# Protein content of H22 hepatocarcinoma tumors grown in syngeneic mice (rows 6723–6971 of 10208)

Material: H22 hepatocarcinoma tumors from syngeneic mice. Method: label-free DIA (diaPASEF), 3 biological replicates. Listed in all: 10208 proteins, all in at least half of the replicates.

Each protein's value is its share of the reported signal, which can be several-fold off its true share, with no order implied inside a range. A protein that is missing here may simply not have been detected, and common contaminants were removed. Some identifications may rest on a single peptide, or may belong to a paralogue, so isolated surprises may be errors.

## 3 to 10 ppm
Abl1 – Tyrosine-protein kinase ABL1
Actr6 – Actin-related protein 6
Adap2 – Arf-GAP with dual PH domain-containing protein 2
Alg13 – UDP-N-acetylglucosamine transferase subunit ALG13
Ap4b1 – AP-4 complex subunit beta-1
Arfrp1 – ADP-ribosylation factor-related protein 1
Arhgef4 – Rho guanine nucleotide exchange factor 4
Arid4a – AT-rich interactive domain-containing protein 4A
Arl6 – ADP-ribosylation factor-like protein 6
Armc5 – Armadillo repeat-containing protein 5
Atl1 – Atlastin-1
Atp11a – Phospholipid-transporting ATPase IH
Aven – Cell death regulator Aven
Axl – Tyrosine-protein kinase receptor UFO
B3galnt2 – UDP-GalNAc:beta-1,3-N-acetylgalactosaminyltransferase 2
Bcl9l – B-cell CLL/lymphoma 9-like protein
Bltp2 – Bridge-like lipid transfer protein family member 2
Bmi1 – Polycomb complex protein BMI-1
Bmp8b – Bone morphogenetic protein 8B
Borcs6 – BLOC-1-related complex subunit 6
C1qtnf5 – Complement C1q tumor necrosis factor-related protein 5
C3ar1 – C3a anaphylatoxin chemotactic receptor
Ca13 – Carbonic anhydrase 13
Cacna2d1 – Voltage-dependent calcium channel subunit alpha-2/delta-1
Camkk2 – Calcium/calmodulin-dependent protein kinase kinase 2
Cand2 – Cullin-associated NEDD8-dissociated protein 2
Cars2 – Probable cysteine--tRNA ligase, mitochondrial
Casp12 – Caspase-12
Cbx8 – Chromobox protein homolog 8
Ccdc126 – Coiled-coil domain-containing protein 126
Ccr5 – C-C chemokine receptor type 5
Cd200r1 – Cell surface glycoprotein CD200 receptor 1
Cd34 – Hematopoietic progenitor cell antigen CD34
Cd5 – T-cell surface glycoprotein CD5
Cdk18 – Cyclin-dependent kinase 18
Cdyl2 – Chromodomain Y-like protein 2
Cebpzos – Protein CEBPZOS
Cgrrf1 – Cell growth regulator with RING finger domain protein 1
Chd6 – Chromodomain-helicase-DNA-binding protein 6
Chd7 – Chromodomain-helicase-DNA-binding protein 7
Chml – Rab proteins geranylgeranyltransferase component A 2
Chst11 – Carbohydrate sulfotransferase 11
Cic – Protein capicua homolog
Cisd3 – CDGSH iron-sulfur domain-containing protein 3, mitochondrial
Clspn – Claspin
Cmklr1 – Chemerin-like receptor 1
Coa8 – Cytochrome c oxidase assembly factor 8
Col16a1 – Collagen alpha-1(XVI) chain
Cox4i2 – Cytochrome c oxidase subunit 4 isoform 2, mitochondrial
Crim1 – Cysteine-rich motor neuron 1 protein
Cry1 – Cryptochrome-1
Cutc – Copper homeostasis protein cutC homolog
Cwf19l2 – CWF19-like protein 2
Ddhd1 – Phospholipase DDHD1
Ddr1 – Epithelial discoidin domain-containing receptor 1
Ddx55 – ATP-dependent RNA helicase DDX55
Depdc7 – DEP domain-containing protein 7
Dipk2a – Divergent protein kinase domain 2A
Dnah8 – Dynein axonemal heavy chain 8
Dpep1 – Dipeptidase 1
Eapp – E2F-associated phosphoprotein
Echdc3 – Enoyl-CoA hydratase domain-containing protein 3, mitochondrial
Elf1 – ETS-related transcription factor Elf-1
Elk3 – ETS domain-containing protein Elk-3
Elovl1 – Very long chain fatty acid elongase 1
Emp1 – Epithelial membrane protein 1
Enah – Protein enabled homolog
Entpd2 – Ectonucleoside triphosphate diphosphohydrolase 2
Entpd3 – Ectonucleoside triphosphate diphosphohydrolase 3
Ephx2 – Bifunctional epoxide hydrolase 2
Esrra – Steroid hormone receptor ERR1
Fahd2a – Oxaloacetate tautomerase Fahd2a, mitochondrial
Fam221a – Protein FAM221A
Fbxl6 – F-box/LRR-repeat protein 6
Fdx2 – Ferredoxin-2, mitochondrial
Fermt1 – Fermitin family homolog 1
Fgd6 – FYVE, RhoGEF and PH domain-containing protein 6
Fmnl3 – Formin-like protein 3
Foxj3 – Forkhead box protein J3
Fra10ac1 – Protein FRA10AC1 homolog
Ggnbp2 – Gametogenetin-binding protein 2
Gjb3 – Gap junction beta-3 protein
Gnao1 – Guanine nucleotide-binding protein G(o) subunit alpha
Gpat4 – Glycerol-3-phosphate acyltransferase 4
Gpr84 – G-protein coupled receptor 84
Gskip – GSK3B-interacting protein
Gstp2 – Glutathione S-transferase P 2
Hbb-bh1 – Hemoglobin subunit beta-H1
Herc2 – E3 ubiquitin-protein ligase HERC2
Hif1an – Hypoxia-inducible factor 1-alpha inhibitor
Hmgcr – 3-hydroxy-3-methylglutaryl-coenzyme A reductase
Ifngr1 – Interferon gamma receptor 1
Ift140 – Intraflagellar transport protein 140 homolog
Ift27 – Intraflagellar transport protein 27 homolog
Iglc2 – Ig lambda-2 chain C region
Il17re – Interleukin-17 receptor E
Il1b – Interleukin-1 beta
Impact – Protein IMPACT
Irak3 – Interleukin-1 receptor-associated kinase 3
Irak4 – Interleukin-1 receptor-associated kinase 4
Itga4 – Integrin alpha-4
Kctd5 – BTB/POZ domain-containing protein KCTD5
Kif14 – Kinesin-like protein KIF14
Kif20b – Kinesin-like protein KIF20B
Klhl22 – Kelch-like protein 22
Knl1 – Outer kinetochore KNL1 complex subunit KNL1
Lhfpl2 – LHFPL tetraspan subfamily member 2 protein
Lin9 – Protein lin-9 homolog
Lrr1 – Leucine-rich repeat protein 1
Marf1 – Meiosis regulator and mRNA stability factor 1
Mast2 – Microtubule-associated serine/threonine-protein kinase 2
Mb – Myoglobin
Med31 – Mediator of RNA polymerase II transcription subunit 31
Med6 – Mediator of RNA polymerase II transcription subunit 6
Med8 – Mediator of RNA polymerase II transcription subunit 8
Mef2a – Myocyte-specific enhancer factor 2A
Mettl6 – tRNA N(3)-cytidine methyltransferase METTL6
Mettl9 – Protein-L-histidine N-pros-methyltransferase
Misp – Mitotic interactor and substrate of PLK1
Mmp19 – Matrix metalloproteinase-19
Mob3a – MOB kinase activator 3A
Mpv17 – Mitochondrial inner membrane protein Mpv17
Mterf4 – Transcription termination factor 4, mitochondrial
Mybph – Myosin-binding protein H
Myorg – Myogenesis-regulating glycosidase
Naa11 – N-alpha-acetyltransferase 11
Nckipsd – NCK-interacting protein with SH3 domain
Ncoa6 – Nuclear receptor coactivator 6
Ndufa4l2 – NADH dehydrogenase [ubiquinone] 1 alpha subcomplex subunit 4-like 2
Nfatc1 – Nuclear factor of activated T-cells, cytoplasmic 1
Nfatc2ip – NFATC2-interacting protein
Ninj1 – Ninjurin-1
Nkrf – NF-kappa-B-repressing factor
Nsl1 – Kinetochore-associated protein NSL1 homolog
Oas2 – 2'-5'-oligoadenylate synthase 2
Oma1 – Metalloendopeptidase OMA1, mitochondrial
Osbpl5 – Oxysterol-binding protein-related protein 5
Oscp1 – Protein OSCP1
Osmr – Oncostatin-M-specific receptor subunit beta
Oxnad1 – Oxidoreductase NAD-binding domain-containing protein 1
P04940 – Ig kappa chain V-VI region NQ2-17.4.1
P18527 – Ig heavy chain V region 914
Panx1 – Pannexin-1
Pard6b – Partitioning defective 6 homolog beta
Pde4a – 3',5'-cyclic-AMP phosphodiesterase 4A
Pdp1 – [Pyruvate dehydrogenase [acetyl-transferring]]-phosphatase 1, mitochondrial
Peds1 – Plasmanylethanolamine desaturase 1
Pet100 – Protein PET100 homolog, mitochondrial
Phyh – Phytanoyl-CoA dioxygenase, peroxisomal
Phyhd1 – Phytanoyl-CoA dioxygenase domain-containing protein 1
Pias1 – E3 SUMO-protein ligase PIAS1
Pick1 – PRKCA-binding protein
Pik3cb – Phosphatidylinositol 4,5-bisphosphate 3-kinase catalytic subunit beta isoform
Pik3r2 – Phosphatidylinositol 3-kinase regulatory subunit beta
Pkhd1l1 – Fibrocystin-L
Plekhg3 – Pleckstrin homology domain-containing family G member 3
Plekhm2 – Pleckstrin homology domain-containing family M member 2
Polr3k – DNA-directed RNA polymerase III subunit RPC10
Prdm10 – PR domain zinc finger protein 10
Prrx2 – Paired mesoderm homeobox protein 2
Ptpn21 – Tyrosine-protein phosphatase non-receptor type 21
Pxmp4 – Peroxisomal membrane protein 4
Q5EBG8 – Uncharacterized protein C1orf50 homolog
Q9D937 – Uncharacterized protein C11orf98 homolog
Rab27b – Ras-related protein Rab-27B
Rasgrp2 – RAS guanyl-releasing protein 2
Rasip1 – Ras-interacting protein 1
Rbm45 – RNA-binding protein 45
Reep3 – Receptor expression-enhancing protein 3
Retnla – Resistin-like alpha
Rflnb – Refilin-B
Rlim – E3 ubiquitin-protein ligase RLIM
Rnasek – Ribonuclease kappa
Rpl22l1 – Ribosomal protein eL22-like 1
Rps6ka5 – Ribosomal protein S6 kinase alpha-5
Rreb1 – Ras-responsive element-binding protein 1
Rtf2 – Replication termination factor 2
S1pr2 – Sphingosine 1-phosphate receptor 2
Samd1 – Sterile alpha motif domain-containing protein 1
Scd4 – Stearoyl-CoA desaturase 4
Scyl3 – Protein-associating with the carboxyl-terminal domain of ezrin
Sema4c – Semaphorin-4C
Sephs2 – Selenide, water dikinase 2
Sergef – Secretion-regulating guanine nucleotide exchange factor
Sgcd – Delta-sarcoglycan
Sgo1 – Shugoshin 1
Sh3bp5l – SH3 domain-binding protein 5-like
Shfl – Shiftless antiviral inhibitor of ribosomal frameshifting protein homolog
Shkbp1 – SH3KBP1-binding protein 1
Sipa1l2 – Signal-induced proliferation-associated 1-like protein 2
Sirt7 – NAD-dependent protein deacetylase sirtuin-7
Slc16a13 – Monocarboxylate transporter 13
Slc17a5 – Sialin
Slc25a14 – Brain mitochondrial carrier protein 1
Slc35b4 – Nucleotide sugar transporter SLC35B4
Slc37a3 – Sugar phosphate exchanger 3
Slc38a1 – Sodium-coupled neutral amino acid symporter 1
Slc39a11 – Zinc transporter ZIP11
Slc5a3 – Sodium/myo-inositol cotransporter
Slco2a1 – Solute carrier organic anion transporter family member 2A1
Smad5 – Mothers against decapentaplegic homolog 5
Snx33 – Sorting nexin-33
Socs7 – Suppressor of cytokine signaling 7
Spg11 – Spatacsin
Spice1 – Spindle and centriole-associated protein 1
Spn – Leukosialin
Stard10 – START domain-containing protein 10
Strada – STE20-related kinase adapter protein alpha
Suco – SUN domain-containing ossification factor
Suv39h1 – Histone-lysine N-methyltransferase SUV39H1
Synpo – Synaptopodin
Tango6 – Transport and Golgi organization protein 6 homolog
Tead4 – Transcriptional enhancer factor TEF-3
Tk2 – Thymidine kinase 2, mitochondrial
Tlr9 – Toll-like receptor 9
Tmcc1 – Transmembrane and coiled-coil domains protein 1
Tmcc3 – Transmembrane and coiled-coil domain protein 3
Tmem101 – Transmembrane protein 101
Tmem104 – Transmembrane protein 104
Tmem138 – Transmembrane protein 138
Tmem222 – Transmembrane protein 222
Tmem242 – Transmembrane protein 242
Tmem254 – Transmembrane protein 254
Tmem41a – Transmembrane protein 41A
Trim11 – E3 ubiquitin-protein ligase TRIM11
Trmt10a – tRNA methyltransferase 10 homolog A
Trub1 – Pseudouridylate synthase TRUB1
Tusc3 – Dolichyl-diphosphooligosaccharide--protein glycosyltransferase subunit TUSC3
Txnip – Thioredoxin-interacting protein
Tyw5 – tRNA wybutosine-synthesizing protein 5
Ubash3b – Ubiquitin-associated and SH3 domain-containing protein B
Ube2j2 – Ubiquitin-conjugating enzyme E2 J2
Ubiad1 – UbiA prenyltransferase domain-containing protein 1
Ung – Uracil-DNA glycosylase
Usp38 – Ubiquitin carboxyl-terminal hydrolase 38
Vamp2 – Vesicle-associated membrane protein 2
Vezt – Vezatin
Vmn1r50 – Vomeronasal type-1 receptor 50
Wwox – WW domain-containing oxidoreductase
Xpa – DNA repair protein complementing XP-A cells homolog
Yap1 – Transcriptional coactivator YAP1
Zbtb7a – Zinc finger and BTB domain-containing protein 7A
Zfp292 – Zinc finger protein 292
Zgpat – Zinc finger CCCH-type with G patch domain-containing protein
Zhx1 – Zinc fingers and homeoboxes protein 1
Znf512 – Zinc finger protein 512
Znf865 – Zinc finger protein 865
Znhit6 – Box C/D snoRNA protein 1
Zrsr2 – U2 small nuclear ribonucleoprotein auxiliary factor 35 kDa subunit-related protein 2